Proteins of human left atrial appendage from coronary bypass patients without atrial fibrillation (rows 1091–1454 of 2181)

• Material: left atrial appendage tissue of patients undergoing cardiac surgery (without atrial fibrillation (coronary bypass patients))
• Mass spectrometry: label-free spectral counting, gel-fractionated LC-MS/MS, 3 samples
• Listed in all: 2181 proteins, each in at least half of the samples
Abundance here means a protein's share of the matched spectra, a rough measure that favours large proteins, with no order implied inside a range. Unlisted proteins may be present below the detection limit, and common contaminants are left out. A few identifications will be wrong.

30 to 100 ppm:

| gene | description |
| --- | --- |
| AAMDC | Mth938 domain-containing protein |
| AARS1 | Alanine--tRNA ligase, cytoplasmic |
| ABHD16A | Phosphatidylserine lipase ABHD16A |
| ACAA1 | 3-ketoacyl-CoA thiolase, peroxisomal |
| ACAD8 | Isobutyryl-CoA dehydrogenase, mitochondrial |
| ACBD3 | Golgi resident protein GCP60 |
| ACSS3 | Acyl-CoA synthetase short-chain family member 3, mitochondrial |
| ACTN3 | Alpha-actinin-3 |
| ACYP2 | Acylphosphatase-2 |
| ADI1 | Acireductone dioxygenase |
| ADSL | Adenylosuccinate lyase |
| AIMP1 | Aminoacyl tRNA synthase complex-interacting multifunctional protein 1 |
| AKR7A2/AKR7L/AKR7A3 | Aflatoxin B1 aldehyde reductase member 2 |
| ALAD | Delta-aminolevulinic acid dehydratase |
| APEX1 | DNA repair nuclease/redox regulator APEX1 |
| API5 | Apoptosis inhibitor 5 |
| APMAP | Adipocyte plasma membrane-associated protein |
| APOBEC2 | C->U-editing enzyme APOBEC-2 |
| APOC3 | Apolipoprotein C-III |
| AQP1 | Aquaporin-1 |
| ARL3 | ADP-ribosylation factor-like protein 3 |
| ARPC2 | Actin-related protein 2/3 complex subunit 2 |
| ARPC4 | Actin-related protein 2/3 complex subunit 4 |
| ATL3 | Atlastin-3 |
| ATP1A2 | Sodium/potassium-transporting ATPase subunit alpha-2 |
| ATP5IF1 | ATPase inhibitor, mitochondrial |
| ATPAF2 | ATP synthase mitochondrial F1 complex assembly factor 2 |
| BASP1 | Brain acid soluble protein 1 |
| BCAP29 | B-cell receptor-associated protein 29 |
| BCKDHA | 2-oxoisovalerate dehydrogenase subunit alpha, mitochondrial |
| BCO2 | Carotenoid-cleaving dioxygenase, mitochondrial |
| BPNT1 | 3'(2'),5'-bisphosphate nucleotidase 1 |
| C11orf54 | Ester hydrolase C11orf54 |
| C1QB | Complement C1q subcomponent subunit B |
| C1QBP | Complement component 1 Q subcomponent-binding protein, mitochondrial |
| C1R | Complement C1r subcomponent |
| C4B | Complement C4-B |
| CALU | Calumenin |
| CARD19 | Caspase recruitment domain-containing protein 19 |
| CAV2 | Caveolin-2 |
| CAVIN4 | Caveolae-associated protein 4 |
| CBX3 | Chromobox protein homolog 3 |
| CCDC22 | Coiled-coil domain-containing protein 22 |
| CCN5 | CCN family member 5 |
| CD47 | Leukocyte surface antigen CD47 |
| CD55 | Complement decay-accelerating factor |
| CD9 | CD9 antigen |
| CDC42 | Cell division control protein 42 homolog |
| CDK18/CDK16 | Cyclin-dependent kinase 18 |
| CDK5RAP3 | CDK5 regulatory subunit-associated protein 3 |
| CFHR5 | Complement factor H-related protein 5 |
| CHCHD2/CHCHD2P9 | Coiled-coil-helix-coiled-coil-helix domain-containing protein 2 |
| CHP1 | Calcineurin B homologous protein 1 |
| CLPB | Mitochondrial disaggregase |
| CMC1 | COX assembly mitochondrial protein homolog |
| CMPK1 | UMP-CMP kinase |
| CNN3 | Calponin-3 |
| COA3 | Cytochrome c oxidase assembly factor 3 homolog, mitochondrial |
| COL28A1 | Collagen alpha-1(XXVIII) chain |
| COPB2 | Coatomer subunit beta' |
| COPG1 | Coatomer subunit gamma-1 |
| COPS3 | COP9 signalosome complex subunit 3 |
| COPS8 | COP9 signalosome complex subunit 8 |
| COQ5 | 2-methoxy-6-polyprenyl-1,4-benzoquinol methylase, mitochondrial |
| CORO1A | Coronin-1A |
| CORO6 | Coronin-6 |
| COX20 | Cytochrome c oxidase assembly protein COX20, mitochondrial |
| COX7A2L | Cytochrome c oxidase subunit 7A2-like, mitochondrial |
| CSDE1 | Cold shock domain-containing protein E1 |
| CSE1L | Exportin-2 |
| CSRP2 | Cysteine and glycine-rich protein 2 |
| CST3 | Cystatin-C |
| CTNND1 | Catenin delta-1 |
| D2HGDH | D-2-hydroxyglutarate dehydrogenase, mitochondrial |
| DBN1 | Drebrin |
| DBNL | Drebrin-like protein |
| DDAH2 | Putative hydrolase DDAH2 |
| DDX19A/DDX19B | ATP-dependent RNA helicase DDX19A |
| DDX6 | Probable ATP-dependent RNA helicase DDX6 |
| DENR | Density-regulated protein |
| DHRS7 | Dehydrogenase/reductase SDR family member 7 |
| DIABLO | Diablo IAP-binding mitochondrial protein |
| DKK3 | Dickkopf-related protein 3 |
| DMAC2L | ATP synthase subunit s, mitochondrial |
| DNAJA2 | DnaJ homolog subfamily A member 2 |
| DNAJB4 | DnaJ homolog subfamily B member 4 |
| DNAJB6 | DnaJ homolog subfamily B member 6 |
| DNAJC19 | Mitochondrial import inner membrane translocase subunit TIM14 |
| DNAJC3 | DnaJ homolog subfamily C member 3 |
| DNPH1 | 5-hydroxymethyl-dUMP N-hydrolase |
| DTYMK | Thymidylate kinase |
| DUT | Deoxyuridine 5'-triphosphate nucleotidohydrolase, mitochondrial |
| EARS2 | Nondiscriminating glutamyl-tRNA synthetase EARS2, mitochondrial |
| ECHDC3 | Enoyl-CoA hydratase domain-containing protein 3, mitochondrial |
| EIF2A | Eukaryotic translation initiation factor 2A |
| EIF2S1 | Eukaryotic translation initiation factor 2 subunit 1 |
| EIF3B | Eukaryotic translation initiation factor 3 subunit B |
| EIF3D | Eukaryotic translation initiation factor 3 subunit D |
| EIF3K | Eukaryotic translation initiation factor 3 subunit K |
| EIF4B | Eukaryotic translation initiation factor 4B |
| EIF4H | Eukaryotic translation initiation factor 4H |
| ELN | Elastin |
| ELOC | Elongin-C |
| ENAH | Protein enabled homolog |
| ENDOD1 | Endonuclease domain-containing 1 protein |
| ENG | Endoglin |
| EPHX1 | Epoxide hydrolase 1 |
| EPHX2 | Bifunctional epoxide hydrolase 2 |
| EPS15L1 | Epidermal growth factor receptor substrate 15-like 1 |
| ERO1A/ERO1B | ERO1-like protein alpha |
| ERP29 | Endoplasmic reticulum resident protein 29 |
| ESYT1 | Extended synaptotagmin-1 |
| ETHE1 | Persulfide dioxygenase ETHE1, mitochondrial |
| EXOC8 | Exocyst complex component 8 |
| F12 | Coagulation factor XII |
| FAHD1 | Oxaloacetate tautomerase FAHD1, mitochondrial |
| FAHD2A/FAHD2B | Oxaloacetate tautomerase FAHD2A, mitochondrial |
| FAM210A | Protein FAM210A |
| FARSA | Phenylalanine--tRNA ligase alpha subunit |
| FHL2 | Four and a half LIM domains protein 2 |
| FIS1 | Mitochondrial fission 1 protein |
| FKBP3 | Peptidyl-prolyl cis-trans isomerase FKBP3 |
| FKBP5 | Peptidyl-prolyl cis-trans isomerase FKBP5 |
| FKBP8 | Peptidyl-prolyl cis-trans isomerase FKBP8 |
| FLNB | Filamin-B |
| FMOD | Fibromodulin |
| FUBP1/FUBP3 | Far upstream element-binding protein 1 |
| FUNDC2 | FUN14 domain-containing protein 2 |
| FXR1 | RNA-binding protein FXR1 |
| FYCO1 | FYVE and coiled-coil domain-containing protein 1 |
| G3BP2 | Ras GTPase-activating protein-binding protein 2 |
| GABARAPL2 | Gamma-aminobutyric acid receptor-associated protein-like 2 |
| GCDH | Glutaryl-CoA dehydrogenase, mitochondrial |
| GET3 | ATPase GET3 |
| GFM1 | Elongation factor G, mitochondrial |
| GLG1 | Golgi apparatus protein 1 |
| GLRX | Glutaredoxin-1 |
| GLRX5 | Glutaredoxin-related protein 5, mitochondrial |
| GORASP2 | Golgi reassembly-stacking protein 2 |
| GPD1 | Glycerol-3-phosphate dehydrogenase [NAD(+)], cytoplasmic |
| H1-2 | Histone H1.2 |
| H2AZ2/H2AZ1 | Histone H2A.V |
| H2BC13/H2BC14/H2BC15/… | Histone H2B type 1-L |
| HARS2 | Histidine--tRNA ligase, mitochondrial |
| HDDC2 | 5'-deoxynucleotidase HDDC2 |
| HDHD3 | Haloacid dehalogenase-like hydrolase domain-containing protein 3 |
| HDHD5 | Haloacid dehalogenase-like hydrolase domain-containing 5 |
| HEBP1 | Heme-binding protein 1 |
| HEBP2 | Heme-binding protein 2 |
| HNRNPH3 | Heterogeneous nuclear ribonucleoprotein H3 |
| HNRNPR | Heterogeneous nuclear ribonucleoprotein R |
| HNRNPUL2 | Heterogeneous nuclear ribonucleoprotein U-like protein 2 |
| HPRT1 | Hypoxanthine-guanine phosphoribosyltransferase |
| HUWE1 | E3 ubiquitin-protein ligase HUWE1 |
| IAH1 | Isoamyl acetate-hydrolyzing esterase 1 homolog |
| IBA57 | Iron-sulfur cluster assembly factor IBA57, mitochondrial |
| IGHV3-7/IGHV3-21/IGHV3-48/… | Immunoglobulin heavy variable 3-7 |
| IGHV3-74 | Immunoglobulin heavy variable 3-74 |
| IGHV4-61/IGHV4-59/IGHV4-34/… | Immunoglobulin heavy variable 4-61 |
| IGKV3-15/IGKV3D-7 | Immunoglobulin kappa variable 3-15 |
| IMPDH2 | Inosine-5'-monophosphate dehydrogenase 2 |
| ISCA2 | Iron-sulfur cluster assembly 2 homolog, mitochondrial |
| ITLN1 | Intelectin-1 |
| KCTD12/KCTD16/KCTD8 | BTB/POZ domain-containing protein KCTD12 |
| KLC1 | Kinesin light chain 1 |
| KPNA4 | Importin subunit alpha-3 |
| KPNA6/KPNA5 | Importin subunit alpha-7 |
| KRAS | GTPase KRas |
| KRT7 | Keratin, type II cytoskeletal 7 |
| L1TD1 | LINE-1 type transposase domain-containing protein 1 |
| LACTB | Serine beta-lactamase-like protein LACTB, mitochondrial |
| LAMP1 | Lysosome-associated membrane glycoprotein 1 |
| LAMTOR1 | Ragulator complex protein LAMTOR1 |
| LANCL1 | Glutathione S-transferase LANCL1 |
| LBP | Lipopolysaccharide-binding protein |
| LEMD2 | LEM domain-containing protein 2 |
| LIMS1 | LIM and senescent cell antigen-like-containing domain protein 1 |
| LMOD1/FRMPD3 | Leiomodin-1 |
| LRG1 | Leucine-rich alpha-2-glycoprotein |
| LRPAP1 | Alpha-2-macroglobulin receptor-associated protein |
| LRRFIP2 | Leucine-rich repeat flightless-interacting protein 2 |
| LSS | Lanosterol synthase |
| LYRM4 | LYR motif-containing protein 4 |
| LYRM7 | Complex III assembly factor LYRM7 |
| MAGED2/TRO | Melanoma-associated antigen D2 |
| MANF | Mesencephalic astrocyte-derived neurotrophic factor |
| MAPT | Microtubule-associated protein tau |
| MARCKS | Myristoylated alanine-rich C-kinase substrate |
| MAT2A/MAT1A | S-adenosylmethionine synthase isoform type-2 |
| MCEE | Methylmalonyl-CoA epimerase, mitochondrial |
| MCM7 | DNA replication licensing factor MCM7 |
| ME1 | NADP-dependent malic enzyme |
| MESD | LRP chaperone MESD |
| MFAP2 | Microfibrillar-associated protein 2 |
| MFGE8 | Lactadherin |
| MGP | Matrix Gla protein |
| MICOS13 | MICOS complex subunit MIC13 |
| MIPEP | Mitochondrial intermediate peptidase |
| MMRN2 | Multimerin-2 |
| MPO | Myeloperoxidase |
| MPST | 3-mercaptopyruvate sulfurtransferase |
| MRPL12 | Large ribosomal subunit protein bL12m |
| MRPS26 | Small ribosomal subunit protein mS26 |
| MRPS34 | Small ribosomal subunit protein mS34 |
| MRPS7 | Small ribosomal subunit protein uS7m |
| MTX1 | Metaxin-1 |
| MUC16 | Mucin-16 |
| MYL12A/MYL12B | Myosin regulatory light chain 12A |
| MYOZ1 | Myozenin-1 |
| MYPN | Myopalladin |
| NAE1 | NEDD8-activating enzyme E1 regulatory subunit |
| NANS | N-acetylneuraminate-9-phosphate synthase |
| NAPA/NAPB | Alpha-soluble NSF attachment protein |
| NAPRT | Nicotinate phosphoribosyltransferase |
| NCLN | BOS complex subunit NCLN |
| NDRG4 | Protein NDRG4 |
| NDUFA5 | NADH dehydrogenase [ubiquinone] 1 alpha subcomplex subunit 5 |
| NDUFAB1 | Acyl carrier protein, mitochondrial |
| NDUFAF3 | NADH dehydrogenase [ubiquinone] 1 alpha subcomplex assembly factor 3 |
| NDUFB1 | NADH dehydrogenase [ubiquinone] 1 beta subcomplex subunit 1 |
| NDUFB2 | NADH dehydrogenase [ubiquinone] 1 beta subcomplex subunit 2, mitochondrial |
| NDUFB5 | NADH dehydrogenase [ubiquinone] 1 beta subcomplex subunit 5, mitochondrial |
| NIPSNAP1 | Protein NipSnap homolog 1 |
| NQO2 | Ribosyldihydronicotinamide dehydrogenase [quinone] |
| NSF | Vesicle-fusing ATPase |
| NT5C | 5'(3')-deoxyribonucleotidase, cytosolic type |
| NT5E | 5'-nucleotidase |
| NUDT4 | Diphosphoinositol polyphosphate phosphohydrolase 2 |
| NUTF2 | Nuclear transport factor 2 |
| OCIAD1 | OCIA domain-containing protein 1 |
| OPTN | Optineurin |
| OTUB1 | Ubiquitin thioesterase OTUB1 |
| P4HA1 | Prolyl 4-hydroxylase subunit alpha-1 |
| PABPC1/PABPC3/PABPC1L/… | Polyadenylate-binding protein 1 |
| PABPC4/PABPC4L | Polyadenylate-binding protein 4 |
| PAFAH1B1 | Platelet-activating factor acetylhydrolase IB subunit beta |
| PALMD | Palmdelphin |
| PCBD1 | Pterin-4-alpha-carbinolamine dehydratase |
| PCBP2/PCBP3 | Poly(rC)-binding protein 2 |
| PDE3A | cGMP-inhibited 3',5'-cyclic phosphodiesterase 3A |
| PDK2 | [Pyruvate dehydrogenase (acetyl-transferring)] kinase isozyme 2, mitochondrial |
| PDPR | Pyruvate dehydrogenase phosphatase regulatory subunit, mitochondrial |
| PFDN2 | Prefoldin subunit 2 |
| PFDN5 | Prefoldin subunit 5 |
| PFDN6 | Prefoldin subunit 6 |
| PFKFB2/PFKFB1/PFKFB3 | 6-phosphofructo-2-kinase/fructose-2,6-bisphosphatase 2 |
| PGD | 6-phosphogluconate dehydrogenase, decarboxylating |
| PGM3 | Phosphoacetylglucosamine mutase |
| PGRMC2 | Membrane-associated progesterone receptor component 2 |
| PICALM/SNAP91 | Phosphatidylinositol-binding clathrin assembly protein |
| PNKD | Probable thioesterase PNKD |
| PNPO | Pyridoxine-5'-phosphate oxidase |
| POR | NADPH--cytochrome P450 reductase |
| PPA1 | Inorganic pyrophosphatase |
| PPM1F | Protein phosphatase 1F |
| PPP1CB | Serine/threonine-protein phosphatase PP1-beta catalytic subunit |
| PPP1R14C | Protein phosphatase 1 regulatory subunit 14C |
| PPP1R1A | Protein phosphatase 1 regulatory subunit 1A |
| PPP1R7 | Protein phosphatase 1 regulatory subunit 7 |
| PRKAA1 | 5'-AMP-activated protein kinase catalytic subunit alpha-1 |
| PRKAR2B | cAMP-dependent protein kinase type II-beta regulatory subunit |
| PRMT5 | Protein arginine N-methyltransferase 5 |
| PRPS1/PRPS1L1 | Ribose-phosphate pyrophosphokinase 1 |
| PRUNE1 | Exopolyphosphatase PRUNE1 |
| PSMA3 | Proteasome subunit alpha type-3 |
| PSMA4 | Proteasome subunit alpha type-4 |
| PSMB2 | Proteasome subunit beta type-2 |
| PSMB3 | Proteasome subunit beta type-3 |
| PSMB6 | Proteasome subunit beta type-6 |
| PSMC3 | 26S proteasome regulatory subunit 6A |
| PSMD13 | 26S proteasome non-ATPase regulatory subunit 13 |
| PSMD4/PIPSL | 26S proteasome non-ATPase regulatory subunit 4 |
| PSMD5 | 26S proteasome non-ATPase regulatory subunit 5 |
| PSMD6 | 26S proteasome non-ATPase regulatory subunit 6 |
| PSME2 | Proteasome activator complex subunit 2 |
| PTGES2 | Prostaglandin E synthase 2 |
| PTGR1 | Prostaglandin reductase 1 |
| PTPA | Serine/threonine-protein phosphatase 2A activator |
| PYGL | Glycogen phosphorylase, liver form |
| RAB10/RAB15 | Ras-related protein Rab-10 |
| RAB12 | Ras-related protein Rab-12 |
| RAB21 | Ras-related protein Rab-21 |
| RABGAP1L | Rab GTPase-activating protein 1-like |
| RBM14 | RNA-binding protein 14 |
| RBM8A | RNA-binding protein 8A |
| RBPMS2 | RNA-binding protein with multiple splicing 2 |
| RDH14 | Retinol dehydrogenase 14 |
| RIC8A/RIC8B | Chaperone Ric-8A |
| RO60 | RNA-binding protein RO60 |
| RPL24 | Large ribosomal subunit protein eL24 |
| RPL3/RPL3L | Large ribosomal subunit protein uL3 |
| RPL5 | Large ribosomal subunit protein uL18 |
| RPS15A | Small ribosomal subunit protein uS8 |
| RPS20 | Small ribosomal subunit protein uS10 |
| RPS25 | Small ribosomal subunit protein eS25 |
| RPS27L | Ribosomal protein eS27-like |
| RPS4X/RPS4Y2/RPS4Y1 | Small ribosomal subunit protein eS4, X isoform |
| RPS5 | Small ribosomal subunit protein uS7 |
| RRAS2 | Ras-related protein R-Ras2 |
| RTN3 | Reticulon-3 |
| RTN4IP1 | NAD(P)H oxidoreductase RTN4IP1, mitochondrial |
| RYR1 | Ryanodine receptor 1 |
| S100A1 | Protein S100-A1 |
| SACM1L | Phosphatidylinositol-3-phosphatase SAC1 |
| SAR1B | Small COPII coat GTPase SAR1B |
| SCFD1 | Sec1 family domain-containing protein 1 |
| SCRN1 | Secernin-1 |
| SEPTIN8 | Septin-8 |
| SFXN1 | Sideroflexin-1 |
| SGCE | Epsilon-sarcoglycan |
| SHTN1 | Shootin-1 |
| SIAE | Sialate O-acetylesterase |
| SIRT5 | NAD-dependent protein deacylase sirtuin-5, mitochondrial |
| SKP1 | S-phase kinase-associated protein 1 |
| SLC16A1 | Monocarboxylate transporter 1 |
| SLC25A24 | Mitochondrial adenyl nucleotide antiporter SLC25A24 |
| SLC25A5/SLC25A31 | ADP/ATP translocase 2 |
| SLC44A2 | Choline transporter-like protein 2 |
| SNX12 | Sorting nexin-12 |
| SNX3 | Sorting nexin-3 |
| SNX5 | Sorting nexin-5 |
| SORD | Sorbitol dehydrogenase |
| SPATA20 | Spermatogenesis-associated protein 20 |
| SPEG | Striated muscle preferentially expressed protein kinase |
| SPG7 | Mitochondrial inner membrane m-AAA protease component paraplegin |
| SPON1 | Spondin-1 |
| SSBP1 | Single-stranded DNA-binding protein, mitochondrial |
| STBD1 | Starch-binding domain-containing protein 1 |
| STK38L | Serine/threonine-protein kinase 38-like |
| STRAP | Serine-threonine kinase receptor-associated protein |
| STX7 | Syntaxin-7 |
| STXBP3 | Syntaxin-binding protein 3 |
| SUB1 | Activated RNA polymerase II transcriptional coactivator p15 |
| SUGT1 | Protein SGT1 homolog |
| SUPV3L1 | ATP-dependent RNA helicase SUPV3L1, mitochondrial |
| SWAP70 | Switch-associated protein 70 |
| TAX1BP3 | Tax1-binding protein 3 |
| TBCB | Tubulin-folding cofactor B |
| TFG | Protein TFG |
| TGFB1I1 | Transforming growth factor beta-1-induced transcript 1 protein |
| THBS4 | Thrombospondin-4 |
| TIMM21 | Mitochondrial import inner membrane translocase subunit Tim21 |
| TIMM9 | Mitochondrial import inner membrane translocase subunit Tim9 |
| TIMP3 | Metalloproteinase inhibitor 3 |
| TKFC | Triokinase/FMN cyclase |
| TMEM143 | Transmembrane protein 143 |
| TMEM205 | Transmembrane protein 205 |
| TMLHE | Trimethyllysine dioxygenase, mitochondrial |
| TPP2 | Tripeptidyl-peptidase 2 |
| TPR | Nucleoprotein TPR |
| TRIM28 | Transcription intermediary factor 1-beta |
| TRIM55 | Tripartite motif-containing protein 55 |
| TXN | Thioredoxin |
| TXNDC17 | Thioredoxin domain-containing protein 17 |
| UBE2L3 | Ubiquitin-conjugating enzyme E2 L3 |
| UBE2V1 | Ubiquitin-conjugating enzyme E2 variant 1 |
| UBQLN2 | Ubiquilin-2 |
| UBXN6 | UBX domain-containing protein 6 |
| UFL1 | E3 UFM1-protein ligase 1 |
| UQCC2 | Ubiquinol-cytochrome c reductase complex assembly factor 2 |
| UQCR10 | Cytochrome b-c1 complex subunit 9 |
| VAMP3 | Vesicle-associated membrane protein 3 |
| WASHC2A/WASHC2C | WASH complex subunit 2A |
| XPNPEP1/MANBA | Xaa-Pro aminopeptidase 1 |